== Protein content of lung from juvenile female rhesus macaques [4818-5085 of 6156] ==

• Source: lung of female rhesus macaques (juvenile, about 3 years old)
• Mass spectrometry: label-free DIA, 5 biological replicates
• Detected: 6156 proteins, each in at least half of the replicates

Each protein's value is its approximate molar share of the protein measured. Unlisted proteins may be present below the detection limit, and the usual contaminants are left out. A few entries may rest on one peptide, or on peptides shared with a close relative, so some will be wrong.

rank	gene or accession	accession	name	amount (ppm)	found in
4818	MROH1	A0A1D5RAA9	Maestro heat like repeat family member 1	3.9	5/5
4819	ITPKB	H9Z8N7	Kinase	3.9	5/5
4820	CASP4	F7A0E8	Caspase 4	3.9	5/5
4821	F6TME5	F6TME5		3.9	5/5
4822	RAB2B	G7MWT0	small monomeric GTPase	3.9	5/5
4823	A0A1D5RBV9	A0A1D5RBV9		3.9	3/5
4824	RNASEH2A	F6U5A6	Ribonuclease	3.9	4/5
4825	MRPL37	F7H0G3	Large ribosomal subunit protein mL37	3.9	5/5
4826	INPP4A	A0A1D5RJN6	Inositol polyphosphate-4-phosphatase type I A	3.9	5/5
4827	PPIP5K2	A0A1D5Q532	Inositol hexakisphosphate and diphosphoinositol-pentakisphosphate kinase	3.9	5/5
4828	MTMR6	F6XZI9	Myotubularin related protein 6	3.9	5/5
4829	STON1	A0A1D5R6P6	Stonin-1	3.9	5/5
4830	PNPLA6	A0A1D5Q354	lysophospholipase	3.9	5/5
4831	A0A1D5RK01	A0A1D5RK01		3.9	5/5
4832	SRCAP	A0A1D5QIJ6	Snf2 related CREBBP activator protein	3.9	5/5
4833	HEXD	F6QNP6	Hexosaminidase D	3.9	3/5
4834	GPN1	A0A1D5R4K8	GPN-loop GTPase	3.9	4/5
4835	AARS2	A0A1D5R8S5	Alanine--tRNA ligase	3.9	5/5
4836	ATXN10	F7EVE9	Ataxin-10	3.9	5/5
4837	LRRC8C	F7HLE0	Volume-regulated anion channel subunit LRRC8C	3.9	5/5
4838	LCAT	G7NQ76	Phosphatidylcholine-sterol acyltransferase	3.8	5/5
4839	F6WCD0	F6WCD0		3.8	4/5
4840	SLC33A1	G7MJG2	Acetyl-coenzyme A transporter 1	3.8	4/5
4841	F6W1N3	F6W1N3		3.8	4/5
4842	SYNJ1	F6PZA6	Synaptojanin-1	3.8	5/5
4843	EGK_04382	G7N6J0	Ankyrin repeat and LEM domain-containing protein 2	3.8	5/5
4844	F6RCZ5	F6RCZ5		3.8	5/5
4845	ARFGAP1	A0A1D5Q4U4	ADP-ribosylation factor GTPase-activating protein 1	3.8	5/5
4846	EGK_02151	G7MFR9	ATP-binding cassette sub-family B member 10, mitochondrial	3.8	5/5
4847	A0A1D5QGM1	A0A1D5QGM1		3.8	5/5
4848	RUFY3	A0A1D5QDQ1	RUN and FYVE domain containing 3	3.8	5/5
4849	TPST2	A0A1D5RIJ2	Protein-tyrosine sulfotransferase	3.8	4/5
4850	EGK_18277	G7MY99	Nesprin-2	3.8	3/5
4851	NCKAP1L	F7H8E1	NCK associated protein 1 like	3.8	5/5
4852	MRPS9	F7CGI1	Small ribosomal subunit protein uS9m	3.8	5/5
4853	EGK_17454	G7MX81	NAD(P)H oxidase (H2O2-forming)	3.8	5/5
4854	TBCEL	F7HAJ3	Tubulin-specific chaperone cofactor E-like protein	3.8	5/5
4855	CUL7	F7G0Y5	Large ribosomal subunit protein uL2m	3.8	5/5
4856	ADAM15	A0A1D5REF8	ADAM metallopeptidase domain 15	3.8	5/5
4857	MAX	A0A1D5QZQ1	Protein max	3.8	5/5
4858	ALG3	A0A1D5QZL3	Dol-P-Man:Man(5)GlcNAc(2)-PP-Dol alpha-1,3-mannosyltransferase	3.8	5/5
4859	ERN1	F6WBI3	Serine/threonine-protein kinase/endoribonuclease IRE1	3.8	5/5
4860	A0A1D5R1H3	A0A1D5R1H3		3.8	5/5
4861	A0A1D5Q911	A0A1D5Q911		3.8	5/5
4862	MPP7	A0A1D5QS22	MAGUK p55 subfamily member 7	3.8	5/5
4863	F7HRQ7	F7HRQ7		3.8	5/5
4864	THEMIS2	F7EYF7	Thymocyte selection associated family member 2	3.8	5/5
4865	USP24	F6TPR6	Ubiquitin carboxyl-terminal hydrolase 24	3.8	5/5
4866	UNK	A0A1D5RDW2	Unk zinc finger	3.8	5/5
4867	PTRHD1	F7ACR1	peptidyl-tRNA hydrolase	3.8	5/5
4868	PARP12	H9ZCG0	Protein mono-ADP-ribosyltransferase PARP12	3.8	5/5
4869	EDC3	F7GKJ5	Enhancer of mRNA-decapping protein 3	3.8	5/5
4870	LRWD1	F7GYC7	Leucine-rich repeat and WD repeat-containing protein 1	3.8	5/5
4871	EGK_07906	G7NF19	Extracellular matrix protein 2	3.8	4/5
4872	XAF1	A0A1D5Q0P0	XIAP associated factor 1	3.8	4/5
4873	ABCF2	F7H1X2	ATP binding cassette subfamily F member 2	3.8	5/5
4874	EGK_13124	G7NQA0	Mitochondrial inner membrane m-AAA protease component paraplegin	3.8	5/5
4875	A0A1D5Q052	A0A1D5Q052		3.8	5/5
4876	A0A1D5QKP8	A0A1D5QKP8		3.8	3/5
4877	SNX30	F7GDT2	Sorting nexin-30	3.8	5/5
4878	NT5C	F7C8U4	5'(3')-deoxyribonucleotidase, cytosolic type	3.8	5/5
4879	C12orf23	F6WHZ2	Transmembrane protein 263	3.8	4/5
4880	A0A1D5QA12	A0A1D5QA12		3.8	5/5
4881	ZSCAN18	F7B3F1	Zinc finger and SCAN domain containing 18	3.8	5/5
4882	PTPN14	A0A1D5RD19	Tyrosine-protein phosphatase non-receptor type	3.7	5/5
4883	POLDIP2	A0A1D5Q5R0	Polymerase delta-interacting protein 2	3.7	5/5
4884	DNMT1	A0A1D5RKS1	DNA (cytosine-5)-methyltransferase	3.7	5/5
4885	F6XD71	F6XD71		3.7	5/5
4886	AUP1	F6UNX6	Lipid droplet-regulating VLDL assembly factor AUP1	3.7	5/5
4887	F7CXE8	F7CXE8		3.7	5/5
4888	EGK_13404	G7MNF1	MICAL like 2	3.7	5/5
4889	CRYZL1	H9G2N8	Quinone oxidoreductase-like protein 1	3.7	5/5
4890	SMARCD1	F7HTY2	SWI/SNF related, matrix associated, actin dependent regulator of chromatin, subfamily d, member 1	3.7	5/5
4891	DOCK5	F7H599	Dedicator of cytokinesis 5	3.7	5/5
4892	REL	A0A1D5R4I0	REL proto-onco, NF-kB subunit	3.7	5/5
4893	SURF1	F6ZCK1	SURF1-like protein	3.7	5/5
4894	EGK_04452	G7N846	Polypeptide N-acetylgalactosaminyltransferase	3.7	5/5
4895	A0A1D5QEQ1	A0A1D5QEQ1		3.7	4/5
4896	EGK_20030	G7N119	Transcription initiation factor TFIID subunit 5	3.7	5/5
4897	POLR1B	F7A8R9	Tubulin--tyrosine ligase	3.7	4/5
4898	A0A1D5QKY0	A0A1D5QKY0		3.7	5/5
4899	CCDC25	F7FV07	Coiled-coil domain-containing protein 25	3.7	5/5
4900	A0A1D5RH44	A0A1D5RH44		3.7	5/5
4901	LHFPL2	F7G216	LHFPL tetraspan subfamily member 2 protein	3.7	5/5
4902	F7DBY6	F7DBY6		3.7	5/5
4903	A0A1D5RBI2	A0A1D5RBI2		3.7	4/5
4904	A0A1D5QRK1	A0A1D5QRK1		3.7	5/5
4905	BICD2	F6QN54	BICD cargo adaptor 2	3.7	5/5
4906	F6WRV0	F6WRV0		3.7	4/5
4907	ND4	A0A088CEA3	NADH-ubiquinone oxidoreductase chain 4	3.7	5/5
4908	F7CVA5	F7CVA5		3.7	5/5
4909	SKAP2	A0A1D5R563	Src kinase-associated phosphoprotein 2	3.7	5/5
4910	EGK_19449	G7N1K5	Enoyl-CoA hydratase domain-containing protein 3, mitochondrial	3.7	5/5
4911	EGK_10115	G7NL16	Mitochondrial import inner membrane translocase subunit Tim29	3.7	5/5
4912	FNIP1	F7HR13	Rap guanine nucleotide exchange factor 6	3.7	5/5
4913	ABCB7	G7NS55	Iron-sulfur clusters transporter ABCB7, mitochondrial	3.7	5/5
4914	CCDC43	F6TL42	Coiled-coil domain-containing protein 43	3.7	5/5
4915	SBF1	F7EE40	SET binding factor 1	3.7	5/5
4916	SMPD2	F7EAJ0	Sphingomyelin phosphodiesterase 2	3.7	5/5
4917	KDELR1	F6ZF67	ER lumen protein-retaining receptor	3.7	4/5
4918	F7BM73	F7BM73		3.7	5/5
4919	ADD2	F7CGX1	Adducin 2	3.7	5/5
4920	VAV2	A0A1D5Q9M3	Guanine nucleotide exchange factor VAV2	3.7	5/5
4921	EGK_09503	G7NK83	Proteasome assembly chaperone 2	3.7	5/5
4922	EGK_04022	G7N7W0	Selenocysteine-specific elongation factor	3.7	5/5
4923	HARS2	A0A1D5R5C8	histidine--tRNA ligase	3.7	4/5
4924	F7F6P6	F7F6P6		3.7	5/5
4925	F6XI66	F6XI66		3.7	5/5
4926	NLRC3	F6STG5	NLR family CARD domain containing 3	3.7	5/5
4927	USP12	A0A1D5QHN7	ubiquitinyl hydrolase 1	3.7	5/5
4928	SFXN2	F7FUJ4	Sidoreflexin	3.7	5/5
4929	F6VDM0	F6VDM0		3.7	5/5
4930	CSTF3	A0A1D5QQW9	Cleavage stimulation factor subunit 3	3.7	5/5
4931	VRK2	G7NA38	Serine/threonine-protein kinase VRK2	3.7	5/5
4932	EIF4EBP3	F6ZH85	Eukaryotic translation initiation factor 4E binding protein 3	3.7	5/5
4933	GNPNAT1	F7BLF8	Glucosamine 6-phosphate N-acetyltransferase	3.7	5/5
4934	EP400	F7F7Z2	E1A-binding protein p400	3.7	5/5
4935	MON1B	A0A1D5Q1M5	Vacuolar fusion protein MON1 homolog	3.7	5/5
4936	F6TVW3	F6TVW3		3.7	5/5
4937	A0A1D5Q5V8	A0A1D5Q5V8		3.7	5/5
4938	A0A1D5R057	A0A1D5R057		3.7	5/5
4939	A0A1D5R2U1	A0A1D5R2U1		3.7	5/5
4940	A0A1D5QDB1	A0A1D5QDB1		3.7	5/5
4941	MAN2A1	F7EHM7	Alpha-mannosidase	3.7	5/5
4942	PHF3	F7H0T5	PHD finger protein 3	3.6	5/5
4943	SLC1A5	A0A1D5RHS0	Amino acid transporter	3.6	3/5
4944	ZBTB16	F7ES08	Zinc finger and BTB domain containing 16	3.6	4/5
4945	A0A1D5QT17	A0A1D5QT17		3.6	5/5
4946	TREX1	A0A1D5QH68	exodeoxyribonuclease III	3.6	5/5
4947	SMIM1	H9Z8S9	Small integral membrane protein 1	3.6	5/5
4948	EEF2K	F7F8P2	Eukaryotic elongation factor 2 kinase	3.6	5/5
4949	F7HAV2	F7HAV2		3.6	4/5
4950	A0A1D5Q566	A0A1D5Q566		3.6	5/5
4951	IL6ST	F7FX97	Interleukin-6 receptor subunit beta	3.6	5/5
4952	EGK_19777	G7N2A5	ATP-dependent RNA helicase SUPV3L1, mitochondrial	3.6	4/5
4953	PGPEP1	F7GUB6	Pyroglutamyl-peptidase I	3.6	5/5
4954	LOC718594	F7H560	Caspase recruitment domain-containing protein 8	3.6	4/5
4955	TRIM47	F7HF49	E3 ubiquitin-protein ligase TRIM47	3.6	5/5
4956	SMG8	F7HS41	Nonsense-mediated mRNA decay factor SMG8	3.6	5/5
4957	PPFIBP2	F7ARI0	PPFIA binding protein 2	3.6	3/5
4958	TYK2	F7DRD4	Tyrosine-protein kinase	3.6	5/5
4959	CEBPB	H9F5K4	CCAAT/enhancer-binding protein beta	3.6	3/5
4960	RDH5	A0A1D5RBW9	Biogenesis of lysosome-related organelles complex 1 subunit 1	3.6	5/5
4961	F7F3H5	F7F3H5		3.6	5/5
4962	PTK2B	G7N0R8	Protein-tyrosine kinase 2-beta	3.6	5/5
4963	F6TNZ1	F6TNZ1		3.6	3/5
4964	FAM120B	A0A1D5QFK4	Constitutive coactivator of peroxisome proliferator-activated receptor gamma	3.6	5/5
4965	F7C864	F7C864		3.6	5/5
4966	TFIP11	A1XD94	Tuftelin-interacting protein 11	3.6	5/5
4967	ENPP1	F7GPN9	Ectonucleotide pyrophosphatase/phosphodiesterase family member 1	3.6	5/5
4968	EGK_17365	G7MWN8	Carbohydrate sulfotransferase	3.6	5/5
4969	F7HTW4	F7HTW4		3.6	4/5
4970	TRMT5	A0A1I7Q472	tRNA (guanine(37)-N1)-methyltransferase	3.6	5/5
4971	F6R238	F6R238		3.6	5/5
4972	EGK_16402	G7MV20	Zinc finger RNA-binding protein	3.6	5/5
4973	CNOT11	F6RQB9	CCR4-NOT transcription complex subunit 11	3.6	3/5
4974	GIMAP5	F7CXI6	GTPase, IMAP family member 5	3.6	5/5
4975	CHL1	F7B8S4	Neural cell adhesion molecule L1-like protein	3.6	5/5
4976	RETREG3	A0A1D5R964	Reticulophagy regulator family member 3	3.6	5/5
4977	RASA1	A0A1D5QSU8	Ras GTPase-activating protein 1	3.6	5/5
4978	HEATR1	F6UEV5	HEAT repeat-containing protein 1	3.6	5/5
4979	UNC13B	A0A1D5QTI9	Unc-13 homolog B	3.6	5/5
4980	THOC2	A0A1D5RAR1	THO complex subunit 2	3.6	5/5
4981	KCNAB2	F7GD90	Voltage-gated potassium channel subunit beta-2	3.6	5/5
4982	MTMR1	A0A1D5QA88	phosphatidylinositol-3,5-bisphosphate 3-phosphatase	3.6	5/5
4983	OTUD6B	F7AAG3	ubiquitinyl hydrolase 1	3.6	5/5
4984	I0FV76	I0FV76		3.6	5/5
4985	A0A1D5R8P4	A0A1D5R8P4		3.6	5/5
4986	F6Z9D7	F6Z9D7		3.6	5/5
4987	SH3D19	A0A1D5QUV7	SH3 domain-containing protein 19	3.6	5/5
4988	CUL4A	H9G0T8	Cullin-4A	3.6	5/5
4989	F7GS25	F7GS25		3.6	3/5
4990	VHL	G7MKR1	von Hippel-Lindau disease tumor suppressor	3.6	5/5
4991	IKBKB	F6SHB2	Inhibitor of nuclear factor kappa B kinase subunit beta	3.6	5/5
4992	TRAPPC9	A0A1D5QZJ0	Trafficking protein particle complex subunit 9	3.6	5/5
4993	BAD	A0A1D5QBW1	BCL2 associated agonist of cell death	3.6	5/5
4994	MRPL13	F7HQC8	Large ribosomal subunit protein uL13m	3.6	5/5
4995	NHLRC3	F6UX60	NHL repeat-containing protein 3	3.6	4/5
4996	FIBP	F7F859	FGF1 intracellular binding protein	3.6	5/5
4997	BRIX1	A0A1D5RA59	Ribosome biogenesis protein BRX1 homolog	3.6	5/5
4998	ARVCF	A0A1D5R0F3	ARVCF delta catenin family member	3.6	5/5
4999	LRCH3	A0A1D5QCK2	Leucine rich repeats and calponin homology domain containing 3	3.6	5/5
5000	EGK_03169	G7N4C9	Cadherin EGF LAG seven-pass G-type receptor 1	3.6	5/5
5001	CSNK1G3	F7H415	non-specific serine/threonine protein kinase	3.5	5/5
5002	PHC3	A0A1D5QB94	Polyhomeotic homolog 3	3.5	5/5
5003	RBM12B	F7GBN4	RNA-binding protein 12B	3.5	5/5
5004	HMCN2	A0A1D5RK05	Hemicentin-2	3.5	5/5
5005	CEP170	F6R8Z2	Centrosomal protein 170	3.5	5/5
5006	AP4S1	A0A1D5QTQ6	AP complex subunit sigma	3.5	5/5
5007	A0A1D5RD29	A0A1D5RD29		3.5	5/5
5008	GIPC3	F6VZG8	GIPC PDZ domain containing family member 3	3.5	5/5
5009	SDSL	F7BEL5	L-serine deaminase	3.5	3/5
5010	DLG3	F6SE42	Discs large MAGUK scaffold protein 3	3.5	5/5
5011	A0A1D5RE25	A0A1D5RE25		3.5	5/5
5012	POMT1	F6R3D3	Dolichyl-phosphate-mannose--protein mannosyltransferase	3.5	5/5
5013	REEP3	A0A1D5QMN3	Receptor expression-enhancing protein	3.5	3/5
5014	SCYL2	F7HDE5	SCY1-like protein 2	3.5	4/5
5015	MRPL38	A0A1D5R4W9	Large ribosomal subunit protein mL38	3.5	5/5
5016	A0A1D5R1V4	A0A1D5R1V4		3.5	5/5
5017	QRSL1	F7HTV5	Glutamyl-tRNA(Gln) amidotransferase subunit A, mitochondrial	3.5	4/5
5018	SURF2	F6ZCI4	Surfeit 2	3.5	4/5
5019	F6U213	F6U213		3.5	4/5
5020	F7GGT6	F7GGT6		3.5	4/5
5021	RAB19	F7CXP9	Ras-related protein Rab-19	3.5	4/5
5022	NBAS	F7F4R5	NBAS subunit of NRZ tethering complex	3.5	5/5
5023	MRPL4	G7NKZ4	Large ribosomal subunit protein uL4m	3.5	4/5
5024	RABEP1	A0A1D5Q3T1	Rab GTPase-binding effector protein 1	3.5	4/5
5025	F7ASL5	F7ASL5		3.5	5/5
5026	MEAK7	F6YCU1	MTOR-associated protein MEAK7	3.5	5/5
5027	RGS3	F7EVQ4	Regulator of G-protein signaling 3	3.5	4/5
5028	LRCH4	G7MNU9	Leucine-rich repeat and calponin homology domain-containing protein 4	3.5	4/5
5029	SPRED2	A0A1D5QDM1	Sprouty-related, EVH1 domain-containing protein 2	3.5	4/5
5030	YTHDF2	A0A1D5QRD2	YTH domain-containing family protein	3.5	5/5
5031	ENPEP	F7GTW9	Aminopeptidase	3.5	5/5
5032	C1R	H9FZ50	Complement C1r subcomponent	3.5	5/5
5033	PROSER2	F7H1S4	Proline and serine rich 2	3.5	4/5
5034	CSF1	H9FQ89	Macrophage colony-stimulating factor 1	3.5	5/5
5035	EGK_04642	G7N8J6	Serine/threonine-protein kinase 17B	3.5	3/5
5036	F7H529	F7H529		3.5	5/5
5037	ALG1	H9F3E9	Chitobiosyldiphosphodolichol beta-mannosyltransferase	3.5	5/5
5038	EGK_21327	G8F1K5	Ig-like domain-containing protein	3.5	3/5
5039	EGK_04196	G7N5I0	Acyl-CoA dehydrogenase family member 10	3.5	5/5
5040	PGM2L1	F7HRY0	Glucose 1,6-bisphosphate synthase	3.5	5/5
5041	WWC3	F7CG19	WWC family member 3	3.5	5/5
5042	F7GBC7	F7GBC7		3.5	5/5
5043	AHR	F6VNI3	Aryl hydrocarbon receptor	3.5	5/5
5044	THBS3	A0A1D5Q586	Thrombospondin 3	3.5	4/5
5045	EGK_06931	G7NCA1	SID1 transmembrane family member 2	3.5	5/5
5046	TMEM201	I2CWL5	Transmembrane protein 201	3.4	5/5
5047	CCDC186	G7N162	CTCL tumor antigen L14-2	3.4	5/5
5048	PLA2G4A	F7EEZ1	Phospholipase A2	3.4	5/5
5049	NMD3	G7MJD6	60S ribosomal export protein NMD3	3.4	5/5
5050	TMEM70	F6VNP9	Transmembrane protein 70	3.4	5/5
5051	PDK2	F7GTZ6	Protein-serine/threonine kinase	3.4	5/5
5052	RALGAPA1	F7G7T2	Ral GTPase activating protein catalytic subunit alpha 1	3.4	5/5
5053	WDR47	F7H654	WD repeat domain 47	3.4	5/5
5054	A0A1D5R0F8	A0A1D5R0F8		3.4	5/5
5055	PIP4K2B	F7EFB3	1-phosphatidylinositol-5-phosphate 4-kinase	3.4	5/5
5056	RNF40	F7HL35	E3 ubiquitin protein ligase	3.4	5/5
5057	MOCS3	F7H4A1	Adenylyltransferase and sulfurtransferase MOCS3	3.4	5/5
5058	A0A1D5Q3X8	A0A1D5Q3X8		3.4	5/5
5059	EGK_08545	G7NHP0	TOM1-like protein 1	3.4	4/5
5060	USP11	F6TXQ2	ubiquitinyl hydrolase 1	3.4	5/5
5061	BMPER	F7HBZ7	BMP-binding endothelial regulator protein	3.4	5/5
5062	EGK_08266	G7NJ26	RNA demethylase ALKBH5	3.4	4/5
5063	EGK_00954	G7MHV9	DBIRD complex subunit ZNF326	3.4	5/5
5064	OCRL	F7EWX0	Inositol polyphosphate 5-phosphatase OCRL	3.4	5/5
5065	SLC16A1	F7HQX2	Monocarboxylate transporter 1	3.4	5/5
5066	CMTR1	F6VQ68	Cap-specific mRNA (nucleoside-2'-O-)-methyltransferase 1	3.4	5/5
5067	SKIC3	F7DAC0	Superkiller complex protein 3	3.4	5/5
5068	FBXO4	F6Z9D2	F-box only protein 4	3.4	4/5
5069	MFF	F6SVE6	Mitochondrial fission factor	3.4	5/5
5070	NCDN	F7GQH7	Neurochondrin	3.4	5/5
5071	STYXL1	A0A1D5QCI8	Serine/threonine/tyrosine interacting like 1	3.4	5/5
5072	A0A1D5QIF2	A0A1D5QIF2		3.4	5/5
5073	A0A1D5Q457	A0A1D5Q457		3.4	5/5
5074	A0A1D5RCQ1	A0A1D5RCQ1		3.4	5/5
5075	EGK_05773	G7NB47	Vitamin K-dependent protein C	3.4	4/5
5076	DIP2B	G7N6Z1	Disco interacting B	3.4	5/5
5077	STAB1	F7H961	Stabilin-1	3.4	5/5
5078	SQSTM1	F7GSB8	Sequestosome-1	3.4	5/5
5079	NLE1	A0A1D5R0W2	Notchless protein homolog 1	3.4	4/5
5080	MEIS1	F6UJJ2	Homeobox protein Meis1	3.4	4/5
5081	A0A1D5R8V4	A0A1D5R8V4		3.4	4/5
5082	MED8	A0A1D5QAX8	Mediator of RNA polymerase II transcription subunit 8	3.4	4/5
5083	ZNRF2	F7E8G6	E3 ubiquitin-protein ligase ZNRF2	3.4	5/5
5084	A0A1D5Q6Q8	A0A1D5Q6Q8		3.4	5/5
5085	A0A1D5Q7S9	A0A1D5Q7S9		3.4	5/5